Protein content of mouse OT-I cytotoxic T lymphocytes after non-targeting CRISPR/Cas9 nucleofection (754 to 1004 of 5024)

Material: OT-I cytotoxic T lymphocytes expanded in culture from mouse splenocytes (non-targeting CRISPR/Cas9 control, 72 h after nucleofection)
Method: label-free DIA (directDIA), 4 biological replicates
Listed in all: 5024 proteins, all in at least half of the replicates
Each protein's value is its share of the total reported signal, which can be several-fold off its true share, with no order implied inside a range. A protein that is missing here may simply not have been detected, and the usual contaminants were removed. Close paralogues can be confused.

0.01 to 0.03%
symbol	protein
Abracl	Costars family protein ABRACL
Acaa2	3-ketoacyl-CoA thiolase, mitochondrial
Acad9	Complex I assembly factor ACAD9, mitochondrial
Acin1	Apoptotic chromatin condensation inducer in the nucleus
Acsl5	Long-chain-fatty-acid--CoA ligase 5
Add1	Alpha-adducin
Agps	Alkyldihydroxyacetonephosphate synthase, peroxisomal
Aimp2	Aminoacyl tRNA synthase complex-interacting multifunctional protein 2
Ak2	Adenylate kinase 2, mitochondrial
Ankrd44	Serine/threonine-protein phosphatase 6 regulatory ankyrin repeat subunit B
Anp32e	Acidic leucine-rich nuclear phosphoprotein 32 family member E
Anxa1	Annexin A1
Anxa11	Annexin A11
Anxa7	Annexin A7
Ap1b1	AP-1 complex subunit beta-1
Ap1m1	AP-1 complex subunit mu-1
Apobec3	DNA dC->dU-editing enzyme APOBEC-3
Arhgap45	Rho GTPase-activating protein 45
Arhgef2	Rho guanine nucleotide exchange factor 2
Atp13a1	Endoplasmic reticulum transmembrane helix translocase
Atp5mf	ATP synthase F(0) complex subunit f, mitochondrial
Atp5mg	ATP synthase F(0) complex subunit g, mitochondrial
Atp5pb	ATP synthase peripheral stalk subunit b, mitochondrial
Atp6v1b2	V-type proton ATPase subunit B, brain isoform
Bag6	Large proline-rich protein BAG6
Banf1	Barrier-to-autointegration factor
Bax	Apoptosis regulator BAX
Birc6	Dual E2 ubiquitin-conjugating enzyme/E3 ubiquitin-protein ligase BIRC6
Blvra	Biliverdin reductase A
Bop1	Ribosome biogenesis protein BOP1
Capn1	Calpain-1 catalytic subunit
Capns1	Calpain small subunit 1
Cars1	Cysteine--tRNA ligase, cytoplasmic
Casp3	Caspase-3
Cd3e	T-cell surface glycoprotein CD3 epsilon chain
Cd48	CD48 antigen
Cdc5l	Cell division cycle 5-like protein
Cdkn1b	Cyclin-dependent kinase inhibitor 1B
Cdv3	Protein CDV3
Celf2	CUGBP Elav-like family member 2
Cherp	Calcium homeostasis endoplasmic reticulum protein
Chsy1	Chondroitin sulfate synthase 1
Copg2	Coatomer subunit gamma-2
Coro1b	Coronin-1B
Coro1c	Coronin-1C
Coro2a	Coronin-2A
Coro7	Coronin-7
Cox6b1	Cytochrome c oxidase subunit 6B1
Csnk2a1	Casein kinase II subunit alpha
Cul4b	Cullin-4B
Cyb5a	Cytochrome b5
Cyb5b	Cytochrome b5 type B
Cyc1	Cytochrome c1, heme protein, mitochondrial
Cyfip2	Cytoplasmic FMR1-interacting protein 2
Dazap1	DAZ-associated protein 1
Dctn1	Dynactin subunit 1
Ddx27	Probable ATP-dependent RNA helicase DDX27
Ddx56	Probable ATP-dependent RNA helicase DDX56
Ddx6	Probable ATP-dependent RNA helicase DDX6
Dhfr	Dihydrofolate reductase
Dis3	Exosome complex exonuclease RRP44
Dlat	Dihydrolipoyllysine-residue acetyltransferase component of pyruvate dehydrogenase complex, mitochondrial
Dnaja1	DnaJ homolog subfamily A member 1
Dnajc2	DnaJ homolog subfamily C member 2
Dnajc7	DnaJ homolog subfamily C member 7
Dnajc8	DnaJ homolog subfamily C member 8
Dnajc9	DnaJ homolog subfamily C member 9
Dnm1l	Dynamin-1-like protein
Dnm2	Dynamin-2
Drg1	Developmentally-regulated GTP-binding protein 1
Edc4	Enhancer of mRNA-decapping protein 4
Ehd1	EH domain-containing protein 1
Eif2a	Eukaryotic translation initiation factor 2A
Eif3j1	Eukaryotic translation initiation factor 3 subunit J-A
Eif3k	Eukaryotic translation initiation factor 3 subunit K
Eif4e	Eukaryotic translation initiation factor 4E
Eif5	Eukaryotic translation initiation factor 5
Eif5b	Eukaryotic translation initiation factor 5B
Erp44	Endoplasmic reticulum resident protein 44
Evl	Ena/VASP-like protein
Ewsr1	RNA-binding protein EWS
Fam107b	Protein FAM107B
FAM120A	Constitutive coactivator of PPAR-gamma-like protein 1
Farsa	Phenylalanine--tRNA ligase alpha subunit
Fen1	Flap endonuclease 1
Flii	Protein flightless-1 homolog
Fnbp1	Formin-binding protein 1
Foxk1	Forkhead box protein K1
Ftsj3	pre-rRNA 2'-O-ribose RNA methyltransferase FTSJ3
G3bp2	Ras GTPase-activating protein-binding protein 2
Gbp7	Guanylate-binding protein 7
Gimap7	GTPase, IMAP family member 7
Glipr2	Golgi-associated plant pathogenesis-related protein 1
Glod4	Glyoxalase domain-containing protein 4
Gls	Glutaminase kidney isoform, mitochondrial
Gpd2	Glycerol-3-phosphate dehydrogenase, mitochondrial
Grb2	Growth factor receptor-bound protein 2
Grk2	Beta-adrenergic receptor kinase 1
Gspt1	Eukaryotic peptide chain release factor GTP-binding subunit ERF3A
Gsr	Glutathione reductase, mitochondrial
Gtpbp4	GTP-binding protein 4
Hadhb	Trifunctional enzyme subunit beta, mitochondrial
Hdgf	Hepatoma-derived growth factor
Hectd1	E3 ubiquitin-protein ligase HECTD1
Hells	Lymphocyte-specific helicase
Hnrnpul1	Heterogeneous nuclear ribonucleoprotein U-like protein 1
Hsd17b12	Very-long-chain 3-oxoacyl-CoA reductase
Hspa14	Heat shock 70 kDa protein 14
Huwe1	E3 ubiquitin-protein ligase HUWE1
Idh3b	Isocitrate dehydrogenase
Igf2r	Cation-independent mannose-6-phosphate receptor
Il16	Pro-interleukin-16
Ilf2	Interleukin enhancer-binding factor 2
Ilf3	Interleukin enhancer-binding factor 3
Kif11	Kinesin-like protein KIF11
Kif15	Kinesin-like protein KIF15
Kif5b	Kinesin-1 heavy chain
Kpna3	Importin subunit alpha-4
Lag3	Lymphocyte activation gene 3 protein
Lgals3bp	Galectin-3-binding protein
Lrrc40	Leucine-rich repeat-containing protein 40
Lrrc47	Leucine-rich repeat-containing protein 47
Lrrc8c	Volume-regulated anion channel subunit LRRC8C
Lrrfip1	Leucine-rich repeat flightless-interacting protein 1
Macf1	Microtubule-actin cross-linking factor 1, isoforms 1/2/3/4
Magoh	Protein mago nashi homolog
Manf	Mesencephalic astrocyte-derived neurotrophic factor
Mbnl1	Muscleblind-like protein 1
Mical1	[F-actin]-monooxygenase MICAL1
Mogs	Mannosyl-oligosaccharide glucosidase
Mri1	Methylthioribose-1-phosphate isomerase
Mrpl47	Large ribosomal subunit protein uL29m
Mrto4	mRNA turnover protein 4 homolog
Msh6	DNA mismatch repair protein Msh6
Mta3	Metastasis-associated protein MTA3
Mtdh	Protein LYRIC
Myg1	MYG1 exonuclease
Nans	N-acetylneuraminate-9-phosphate synthase
Nbeal2	Neurobeachin-like protein 2
Ncapg	Non-SMC condensin I complex, subunit G
Nfatc2	Nuclear factor of activated T-cells, cytoplasmic 2
Npepps	Puromycin-sensitive aminopeptidase
Nsf	Vesicle-fusing ATPase
Nucb1	Nucleobindin-1
Nup107	Nuclear pore complex protein Nup107
Nup133	Nuclear pore complex protein Nup133
Nup214	Nuclear pore complex protein Nup214
Nutf2	Nuclear transport factor 2
Ogt	UDP-N-acetylglucosamine--peptide N-acetylglucosaminyltransferase 110 kDa subunit
P4ha1	Prolyl 4-hydroxylase subunit alpha-1
Pdha1	Pyruvate dehydrogenase E1 component subunit alpha, somatic form, mitochondrial
Pdhb	Pyruvate dehydrogenase E1 component subunit beta, mitochondrial
Pdlim1	PDZ and LIM domain protein 1
Pelp1	Proline-, glutamic acid- and leucine-rich protein 1
Pes1	Pescadillo homolog
Plaa	Phospholipase A-2-activating protein
Plac8	Placenta-specific gene 8 protein
Pnp	Purine nucleoside phosphorylase
Pola1	DNA polymerase alpha catalytic subunit
Polr2a	DNA-directed RNA polymerase II subunit RPB1
Polr2b	DNA-directed RNA polymerase II subunit RPB2
Ppm1g	Protein phosphatase 1G
Ppp1ca	Serine/threonine-protein phosphatase PP1-alpha catalytic subunit
Prkar1a	cAMP-dependent protein kinase type I-alpha regulatory subunit
Prpf6	Pre-mRNA-processing factor 6
Psmb10	Proteasome subunit beta type-10
Psmd14	26S proteasome non-ATPase regulatory subunit 14
Psmd4	26S proteasome non-ATPase regulatory subunit 4
Psmd7	26S proteasome non-ATPase regulatory subunit 7
Psme3	Proteasome activator complex subunit 3
Pspc1	Paraspeckle component 1
Pygb	Glycogen phosphorylase, brain form
Rab1a	Ras-related protein Rab-1A
Rab2a	Ras-related protein Rab-2A
Rab5a	Ras-related protein Rab-5A
Rad23b	UV excision repair protein RAD23 homolog B
Rbbp7	Histone-binding protein RBBP7
Rbm25	RNA-binding protein 25
Rbm8a	RNA-binding protein 8A
Rfc2	Replication factor C subunit 2
Rfc4	Replication factor C subunit 4
Rfc5	Replication factor C subunit 5
Rhog	Rho-related GTP-binding protein RhoG
Rnpep	Aminopeptidase B
Rps29	Small ribosomal subunit protein uS14
Rps6ka3	Ribosomal protein S6 kinase alpha-3
Rrm2	Ribonucleoside-diphosphate reductase subunit M2
Rrp12	RRP12-like protein
Rttn	Rotatin
Runx3	Runt-related transcription factor 3
Sar1b	Small COPII coat GTPase SAR1B
Sash3	SAM and SH3 domain-containing protein 3
Sdhb	Succinate dehydrogenase [ubiquinone] iron-sulfur subunit, mitochondrial
Sec24c	Sec24-related gene family, member C (S. cerevisiae)
Sec31a	Protein transport protein Sec31A
Sec61a1	Protein transport protein Sec61 subunit alpha isoform 1
Septin2	Septin-2
Sf3a3	Splicing factor 3A subunit 3
Sh3bgrl3	SH3 domain-binding glutamic acid-rich-like protein 3
Sh3kbp1	SH3 domain-containing kinase-binding protein 1
Slc25a12	Electrogenic aspartate/glutamate antiporter SLC25A12, mitochondrial
Slc2a3	Solute carrier family 2, facilitated glucose transporter member 3
Smarca4	SWI/SNF-related matrix-associated actin-dependent regulator of chromatin subfamily A member 4
Smu1	WD40 repeat-containing protein SMU1
Snrnp40	U5 small nuclear ribonucleoprotein 40 kDa protein
Snrpe	Small nuclear ribonucleoprotein E
Son	Protein SON
Sp1	Transcription factor Sp1
Spcs2	Signal peptidase complex subunit 2
Sri	Sorcin
Srp54	Signal recognition particle subunit SRP54
Srp68	Signal recognition particle subunit SRP68
Srp72	Signal recognition particle subunit SRP72
Srsf4	Serine/arginine-rich splicing factor 4
Srsf6	Serine/arginine-rich splicing factor 6
Ssr4	Translocon-associated protein subunit delta
Stat3	Signal transducer and activator of transcription 3
Stk10	Serine/threonine-protein kinase 10
Stk26	Serine/threonine-protein kinase 26
Sumo3	Small ubiquitin-related modifier 3
Supt5h	Transcription elongation factor SPT5
Supt6h	Transcription elongation factor SPT6
Tbl3	Transducin beta-like protein 3
Tcerg1	Transcription elongation regulator 1
Tcof1	Treacle protein
Tgtp2/Tgtp1	T-cell-specific guanine nucleotide triphosphate-binding protein 2
Thop1	Thimet oligopeptidase
Tmed10	Transmembrane emp24 domain-containing protein 10
Tmod3	Tropomodulin-3
Tomm34	Mitochondrial import receptor subunit TOM34
Tpx2	Targeting protein for Xklp2
Twf1	Twinfilin-1
Twf2	Twinfilin-2
Txnrd1	Thioredoxin reductase 1, cytoplasmic
Ube2d3/Ube2d2	Ubiquitin-conjugating enzyme E2 D3
Ube2k	Ubiquitin-conjugating enzyme E2 K
Ubr4	E3 ubiquitin-protein ligase UBR4
Ubtf	Nucleolar transcription factor 1
Uchl5	Ubiquitin carboxyl-terminal hydrolase isozyme L5
Uhrf1	E3 ubiquitin-protein ligase UHRF1
Usp7	Ubiquitin carboxyl-terminal hydrolase 7
Usp9x	Ubiquitin carboxyl-terminal hydrolase 9X
Utp20	Small subunit processome component 20 homolog
Vav1	Proto-oncogene vav
Vps35	Vacuolar protein sorting-associated protein 35
Vrk1	Serine/threonine-protein kinase VRK1
Was	Actin nucleation-promoting factor WAS
Wdr43	WD repeat-containing protein 43
Wnk1	Serine/threonine-protein kinase WNK1
Xrn2	5'-3' exoribonuclease 2
Ywhab	14-3-3 protein beta/alpha